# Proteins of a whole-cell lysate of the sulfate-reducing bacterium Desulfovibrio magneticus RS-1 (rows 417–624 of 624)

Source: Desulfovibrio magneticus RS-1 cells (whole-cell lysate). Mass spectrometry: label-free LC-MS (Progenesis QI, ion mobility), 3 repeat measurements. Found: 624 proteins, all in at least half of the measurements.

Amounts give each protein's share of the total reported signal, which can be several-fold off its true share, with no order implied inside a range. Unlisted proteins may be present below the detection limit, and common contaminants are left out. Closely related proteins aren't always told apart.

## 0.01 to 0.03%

| gene or accession | description |
| --- | --- |
| VIMSS7646898 | DMR_p1_00330 DegT/DnrJ/EryC1/StrS aminotransferase family protein (RefSeq) |
| VIMSS7646933 | gyrB DNA gyrase subunit B (RefSeq) |
| VIMSS7646941 | DMR_00110 putative UDP-glucuronate 5'-epimerase (RefSeq) |
| VIMSS7646964 | DMR_00340 methyl-accepting chemotaxis protein (RefSeq) |
| VIMSS7646986 | DMR_00560 asparagine synthetase (RefSeq) |
| VIMSS7647058 | DMR_01260 hypothetical protein (RefSeq) |
| VIMSS7647097 | DMR_01650 hypothetical protein (RefSeq) |
| VIMSS7647108 | DMR_01760 hypothetical protein (RefSeq) |
| VIMSS7647118 | DMR_01860 methyl-accepting chemotaxis protein (RefSeq) |
| VIMSS7647127 | DMR_01950 iron-sulfur binding protein (RefSeq) |
| VIMSS7647162 | DMR_02300 hypothetical protein (RefSeq) |
| VIMSS7647207 | DMR_02750 Ech hydrogenase subunit EchC (RefSeq) |
| VIMSS7647272 | DMR_03400 hypothetical protein (RefSeq) |
| VIMSS7647292 | DMR_03560 hypothetical protein (RefSeq) |
| VIMSS7647316 | dapF diaminopimelate epimerase (RefSeq) |
| VIMSS7647368 | DMR_04320 methyl-accepting chemotaxis protein (RefSeq) |
| VIMSS7647382 | hemB delta-aminolevulinic acid dehydratase (RefSeq) |
| VIMSS7647418 | atpC ATP synthase epsilon chain (RefSeq) |
| VIMSS7647419 | atpC ATP synthase epsilon chain (RefSeq) |
| VIMSS7647428 | tyrS tyrosyl-tRNA synthetase (RefSeq) |
| VIMSS7647447 | DMR_05110 putative phenylacetate-coenzyme A ligase (RefSeq) |
| VIMSS7647452 | argC N-acetyl-gamma-glutamyl-phosphate reductase (RefSeq) |
| VIMSS7647471 | pheA chorismate mutase/prephenate dehydratase (RefSeq) |
| VIMSS7647479 | qmoC quinone-interacting membrane-bound oxidoreductase complex subunit C (RefSeq) |
| VIMSS7647513 | frdA fumarate reductase flavoprotein subunit (RefSeq) |
| VIMSS7647676 | vorB ketoisovalerate oxidoreductase subunit VorB (RefSeq) |
| VIMSS7647711 | DMR_07730 methyl-accepting chemotaxis protein (RefSeq) |
| VIMSS7647766 | DMR_08270 anti-sigma factor antagonist family protein (RefSeq) |
| VIMSS7647803 | DMR_08640 hypothetical protein (RefSeq) |
| VIMSS7648029 | DMR_10880 hypothetical protein (RefSeq) |
| VIMSS7648057 | DMR_11160 hypothetical protein (RefSeq) |
| VIMSS7648068 | DMR_11270 nitrogen-fixing NifU-like N-terminal domain protein (RefSeq) |
| VIMSS7648086 | DMR_11450 heat shock protein Hsp20 family protein (RefSeq) |
| VIMSS7648139 | feoA ferrous iron transport protein A (RefSeq) |
| VIMSS7648141 | nikE nickel ABC transporter ATP-binding protein (RefSeq) |
| VIMSS7648195 | DMR_12540 molybdopterin guanine dinucleotide synthesis family protein (RefSeq) |
| VIMSS7648203 | DMR_12620 nitrogen regulatory protein P-II (RefSeq) |
| VIMSS7648214 | DMR_12730 hypothetical protein (RefSeq) |
| VIMSS7648219 | DMR_12780 hypothetical protein (RefSeq) |
| VIMSS7648229 | DMR_12880 HMC operon ORF 6 protein (RefSeq) |
| VIMSS7648320 | DMR_13790 hypothetical protein (RefSeq) |
| VIMSS7648403 | DMR_14620 hypothetical protein (RefSeq) |
| VIMSS7648548 | metF 5,10-methylenetetrahydrofolate reductase (RefSeq) |
| VIMSS7648605 | DMR_16570 aldo/keto reductase family protein (RefSeq) |
| VIMSS7648628 | DMR_16800 methyl-accepting chemotaxis protein (RefSeq) |
| VIMSS7648634 | DMR_16860 hypothetical protein (RefSeq) |
| VIMSS7648684 | DMR_17360 hypothetical protein (RefSeq) |
| VIMSS7648709 | rbo desulfoferrodoxin (RefSeq) |
| VIMSS7648710 | DMR_17620 ferritin (RefSeq) |
| VIMSS7648830 | korC 2-oxoglutarate synthase subunit KorC (RefSeq) |
| VIMSS7648856 | cheY chemotaxis protein CheY (RefSeq) |
| VIMSS7648860 | cheW chemotaxis protein CheW (RefSeq) |
| VIMSS7648916 | fadD putative fatty-acid--CoA ligase (RefSeq) |
| VIMSS7648918 | DMR_19660 Xre family DNA-binding protein (RefSeq) |
| VIMSS7648991 | dapB dihydrodipicolinate reductase (RefSeq) |
| VIMSS7649033 | DMR_20800 putative peptidyl-prolyl cis-trans isomerase (RefSeq) |
| VIMSS7649093 | ubiD 3-octaprenyl-4-hydroxybenzoate carboxy-lyase (RefSeq) |
| VIMSS7649102 | fwdE formylmethanofuran dehydrogenase subunit E family protein (RefSeq) |
| VIMSS7649115 | DMR_21620 hypothetical protein (RefSeq) |
| VIMSS7649116 | fbp fructose-1,6-bisphosphatase (RefSeq) |
| VIMSS7649243 | glgA glycogen synthase (RefSeq) |
| VIMSS7649254 | DMR_22980 hypothetical protein (RefSeq) |
| VIMSS7649288 | pdaD putative pyruvoyl-dependent arginine decarboxylase proenzyme (RefSeq) |
| VIMSS7649314 | DMR_23580 hypothetical protein (RefSeq) |
| VIMSS7649559 | mtap putative S-methyl-5-thioadenosine phosphorylase (RefSeq) |
| VIMSS7649563 | DMR_26040 peptidase M20 family protein (RefSeq) |
| VIMSS7649613 | argF ornithine carbamoyltransferase (RefSeq) |
| VIMSS7649735 | DMR_27760 iron-sulfur binding protein (RefSeq) |
| VIMSS7649744 | DMR_27850 hypothetical membrane protein (RefSeq) |
| VIMSS7649795 | DMR_28360 hypothetical protein (RefSeq) |
| VIMSS7649829 | DMR_28690 hypothetical protein (RefSeq) |
| VIMSS7650023 | DMR_30560 putative M18 family peptidase (RefSeq) |
| VIMSS7650052 | DMR_30850 hypothetical protein (RefSeq) |
| VIMSS7650079 | DMR_31120 hypothetical protein (RefSeq) |
| VIMSS7650111 | DMR_31390 hypothetical protein (RefSeq) |
| VIMSS7650137 | rpsO 30S ribosomal protein S15 (RefSeq) |
| VIMSS7650139 | DMR_31660 hypothetical membrane protein (RefSeq) |
| VIMSS7650145 | mdlC putative benzoylformate decarboxylase (RefSeq) |
| VIMSS7650169 | DMR_31960 hypothetical protein (RefSeq) |
| VIMSS7650218 | DMR_32450 hypothetical protein (RefSeq) |
| VIMSS7650277 | thiH thiazole biosynthesis protein ThiH (RefSeq) |
| VIMSS7650317 | cheY chemotaxis protein CheY (RefSeq) |
| VIMSS7650320 | cheR chemotaxis protein methyltransferase (RefSeq) |
| VIMSS7650345 | bcp putative peroxiredoxin (RefSeq) |
| VIMSS7650365 | DMR_33900 hypothetical protein (RefSeq) |
| VIMSS7650403 | frdA fumarate reductase flavoprotein subunit (RefSeq) |
| VIMSS7650412 | DMR_34370 hypothetical protein (RefSeq) |
| VIMSS7650457 | DMR_34810 hypothetical protein (RefSeq) |
| VIMSS7650461 | DMR_34850 hypothetical protein (RefSeq) |
| VIMSS7650462 | DMR_34860 putative peroxiredoxin (RefSeq) |
| VIMSS7650512 | DMR_35360 methyl-accepting chemotaxis protein (RefSeq) |
| VIMSS7650561 | DMR_35850 methyl-accepting chemotaxis protein (RefSeq) |
| VIMSS7650786 | DMR_38040 hypothetical protein (RefSeq) |
| VIMSS7650907 | hisC histidinol-phosphate aminotransferase (RefSeq) |
| VIMSS7650969 | gltX glutamyl-tRNA synthetase (RefSeq) |
| VIMSS7651001 | DMR_40180 hypothetical protein (RefSeq) |
| VIMSS7651007 | DMR_40240 methyl-accepting chemotaxis protein (RefSeq) |
| VIMSS7651029 | DMR_40460 hypothetical protein (RefSeq) |
| VIMSS7651247 | DMR_42620 putative choloylglycine hydrolase (RefSeq) |
| VIMSS7651282 | DMR_42970 anti-sigma factor antagonist family protein (RefSeq) |
| VIMSS7651313 | recA RecA protein (RefSeq) |
| VIMSS7651317 | pyrF orotidine 5'-phosphate decarboxylase (RefSeq) |
| VIMSS7651342 | DMR_43570 methyl-accepting chemotaxis protein (RefSeq) |
| VIMSS7651462 | DMR_44770 hypothetical protein (RefSeq) |
| VIMSS7651508 | DMR_45230 hypothetical protein (RefSeq) |
| VIMSS7651567 | DMR_45810 hypothetical protein (RefSeq) |
| VIMSS7651587 | DMR_46010 hypothetical protein (RefSeq) |
| VIMSS7651596 | DMR_46100 methyl-accepting chemotaxis protein (RefSeq) |
| VIMSS7651609 | DMR_46230 hypothetical protein (RefSeq) |
| VIMSS7651612 | purB adenylosuccinate lyase (RefSeq) |

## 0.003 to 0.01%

| gene or accession | description |
| --- | --- |
| VIMSS7647071 | DMR_01390 methyl-accepting chemotaxis protein (RefSeq) |
| VIMSS7647073 | DMR_01410 hypothetical protein (RefSeq) |
| VIMSS7647107 | DMR_01750 putative GTP-binding protein (RefSeq) |
| VIMSS7647126 | DMR_01940 iron-sulfur binding protein (RefSeq) |
| VIMSS7647129 | DMR_01970 hypothetical protein (RefSeq) |
| VIMSS7647175 | DMR_02430 methyl-accepting chemotaxis protein (RefSeq) |
| VIMSS7647178 | DMR_02460 putative NAD-reducing hydrogenase subunit (RefSeq) |
| VIMSS7647305 | hmeA Hme subunit A (RefSeq) |
| VIMSS7647361 | DMR_04250 hypothetical protein (RefSeq) |
| VIMSS7647438 | DMR_05020 hypothetical protein (RefSeq) |
| VIMSS7647486 | DMR_05500 methyl-accepting chemotaxis protein (RefSeq) |
| VIMSS7647514 | frdB fumarate reductase iron-sulfur protein (RefSeq) |
| VIMSS7647723 | DMR_07850 putative NAD-reducing hydrogenase subunit (RefSeq) |
| VIMSS7647799 | DMR_08600 methyl-accepting chemotaxis protein (RefSeq) |
| VIMSS7647951 | DMR_10110 site-specific recombinase (RefSeq) |
| VIMSS7647985 | DMR_10450 hypothetical protein (RefSeq) |
| VIMSS7648067 | DMR_11260 dinitrogenase iron-molybdenum cofactor biosynthesis domain protein (RefSeq) |
| VIMSS7648142 | nikD nickel ABC transporter ATP-binding protein (RefSeq) |
| VIMSS7648245 | galE UDP-glucose 4-epimerase (RefSeq) |
| VIMSS7648253 | DMR_13120 response regulator receiver protein (RefSeq) |
| VIMSS7648322 | DMR_13810 hypothetical protein (RefSeq) |
| VIMSS7648333 | DMR_13920 putative TolB protein precursor (RefSeq) |
| VIMSS7648489 | fosX fosfomycin resistance protein (RefSeq) |
| VIMSS7648626 | DMR_16780 methyl-accepting chemotaxis protein (RefSeq) |
| VIMSS7648683 | gatC aspartyl/glutamyl-tRNA(Asn/Gln) amidotransferase subunit C (RefSeq) |
| VIMSS7648690 | DMR_17420 putative metal-binding protein (RefSeq) |
| VIMSS7648748 | rmlC dTDP-4-dehydrorhamnose 3,5-epimerase (RefSeq) |
| VIMSS7648776 | mreB rod shape-determining protein MreB (RefSeq) |
| VIMSS7648828 | korA 2-oxoglutarate synthase subunit KorA (RefSeq) |
| VIMSS7648859 | DMR_19070 methyl-accepting chemotaxis protein (RefSeq) |
| VIMSS7648947 | DMR_19950 methyl-accepting chemotaxis protein (RefSeq) |
| VIMSS7649070 | DMR_21170 hypothetical protein (RefSeq) |
| VIMSS7649075 | DMR_21220 decarboxylase (RefSeq) |
| VIMSS7649099 | DMR_21460 hypothetical protein (RefSeq) |
| VIMSS7649120 | DMR_21670 hypothetical protein (RefSeq) |
| VIMSS7649177 | DMR_22220 hypothetical protein (RefSeq) |
| VIMSS7649241 | pdxA 4-hydroxythreonine-4-phosphate dehydrogenase (RefSeq) |
| VIMSS7649366 | DMR_24090 hypothetical protein (RefSeq) |
| VIMSS7649368 | DMR_24110 hypothetical protein (RefSeq) |
| VIMSS7649370 | DMR_24130 putative methyl-accepting chemotaxis protein (RefSeq) |
| VIMSS7649426 | DMR_24690 hypothetical protein (RefSeq) |
| VIMSS7649497 | pgm phosphoglucomutase (RefSeq) |
| VIMSS7649502 | paaK phenylacetate-coenzyme A ligase (RefSeq) |
| VIMSS7649821 | rmlD dTDP-4-dehydrorhamnose reductase (RefSeq) |
| VIMSS7649864 | DMR_29030 methyl-accepting chemotaxis protein (RefSeq) |
| VIMSS7649876 | DMR_29150 methyl-accepting chemotaxis protein (RefSeq) |
| VIMSS7649912 | DMR_29490 hypothetical protein (RefSeq) |
| VIMSS7649915 | DMR_29520 putative twitching mobility protein (RefSeq) |
| VIMSS7649921 | DMR_29550 rhodanese-like domain protein (RefSeq) |
| VIMSS7649945 | DMR_29790 putative transposase orf1 for insertion sequence element (RefSeq) |
| VIMSS7650410 | DMR_34350 hypothetical protein (RefSeq) |
| VIMSS7650446 | rpsP 30S ribosomal protein S16 (RefSeq) |
| VIMSS7650477 | hyi hydroxypyruvate isomerase (RefSeq) |
| VIMSS7650544 | DMR_35680 hypothetical protein (RefSeq) |
| VIMSS7650850 | DMR_38670 hypothetical membrane protein (RefSeq) |
| VIMSS7650856 | DMR_38730 putative phosphatase (RefSeq) |
| VIMSS7650990 | DMR_40070 response regulator receiver protein (RefSeq) |
| VIMSS7651225 | DMR_42400 hypothetical protein (RefSeq) |
| VIMSS7651285 | fur ferric uptake regulation protein (RefSeq) |
| VIMSS7651306 | DMR_43210 HAM1 protein homolog (RefSeq) |
| VIMSS7651343 | DMR_43580 putative glycosyltransferase (RefSeq) |
| VIMSS7651590 | DMR_46040 nucleotide-disulphide oxidoreductase family protein (RefSeq) |

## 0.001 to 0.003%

| gene or accession | name |
| --- | --- |
| VIMSS7647208 | DMR_02760 putative Ech hydrogenase subunit EchD (RefSeq) |
| VIMSS7647326 | DMR_03900 sensor histidine kinase (RefSeq) |
| VIMSS7648492 | cbiL cobalt-precorrin-2 C(20)-methyltransferase (RefSeq) |
| VIMSS7648624 | DMR_16760 methyl-accepting chemotaxis protein (RefSeq) |
| VIMSS7649323 | DMR_23660 hypothetical protein (RefSeq) |
| VIMSS7649501 | DMR_25430 hypothetical protein (RefSeq) |
| VIMSS7649649 | DMR_26900 hypothetical membrane protein (RefSeq) |
| VIMSS7649889 | DMR_29280 methyl-accepting chemotaxis protein (RefSeq) |
| VIMSS7649906 | prs ribose-phosphate pyrophosphokinase (RefSeq) |
| VIMSS7650439 | DMR_34630 hypothetical protein (RefSeq) |
| VIMSS7650444 | rimM probable 16S rRNA processing protein RimM (RefSeq) |
| VIMSS7650448 | DMR_34720 RNA-binding protein (RefSeq) |
| VIMSS7650519 | DMR_35430 hypothetical protein (RefSeq) |
| VIMSS7650671 | DMR_36930 hypothetical protein (RefSeq) |
| VIMSS7650795 | DMR_38130 NAD-dependent epimerase/dehydratase family protein (RefSeq) |
| VIMSS7650926 | DMR_39430 LysR family transcriptional regulator (RefSeq) |
| VIMSS7651004 | DMR_40210 hypothetical protein (RefSeq) |
| VIMSS7651201 | atpB ATP synthase subunit a (RefSeq) |
| VIMSS7651407 | DMR_44220 2-phosphosulfolactate phosphatase family protein (RefSeq) |
| VIMSS7651568 | DMR_45820 hypothetical protein (RefSeq) |
| VIMSS7651585 | DMR_45990 ABC transporter permease protein (RefSeq) |

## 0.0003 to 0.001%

| id | protein name |
| --- | --- |
| VIMSS7646957 | hisS histidyl-tRNA synthetase (RefSeq) |
| VIMSS7647306 | hmeE Hme subunit E (RefSeq) |
| VIMSS7647518 | DMR_05820 ABC transporter ATP-binding protein (RefSeq) |
| VIMSS7647717 | DMR_07790 hypothetical protein (RefSeq) |
| VIMSS7648039 | DMR_10980 putative hydrolase (RefSeq) |
| VIMSS7648076 | DMR_11350 ABC transporter ATP-binding protein (RefSeq) |
| VIMSS7648087 | DMR_11460 heat shock protein Hsp20 family protein (RefSeq) |
| VIMSS7648092 | DMR_11510 AraC family transcriptional regulator (RefSeq) |
| VIMSS7648782 | secG protein-export membrane protein SecG (RefSeq) |
| VIMSS7650978 | fabH 3-oxoacyl-[acyl-carrier-protein] synthase III (RefSeq) |
| VIMSS7651358 | DMR_43730 Xre family DNA-binding protein (RefSeq) |

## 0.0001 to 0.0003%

| gene or accession | description |
| --- | --- |
| VIMSS7648658 | nifU nitrogen fixation protein NifU (RefSeq) |
| VIMSS7650404 | frdB fumarate reductase iron-sulfur protein (RefSeq) |

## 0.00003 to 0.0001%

| gene or accession | description |
| --- | --- |
| VIMSS7651352 | DMR_43670 MerR family transcriptional regulator (RefSeq) |

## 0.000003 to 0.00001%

| id | protein |
| --- | --- |
| VIMSS7651050 | DMR_40670 hypothetical protein (RefSeq) |